# twf (Twinfilin), Anopheles gambiae [Q7QG28]

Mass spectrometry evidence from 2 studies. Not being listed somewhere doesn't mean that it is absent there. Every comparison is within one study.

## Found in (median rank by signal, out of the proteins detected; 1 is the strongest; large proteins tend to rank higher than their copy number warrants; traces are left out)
* Ag55 cells (Anopheles gambiae with Autographa californica multiple nucleopolyhedrovirus) | rank 600 of 1300 (1 study)
* salivary gland | rank 980 of 2600 (1 study)
* salivary gland (Anopheles gambiae with Plasmodium berghei) | rank 1200 of 3000 (1 study)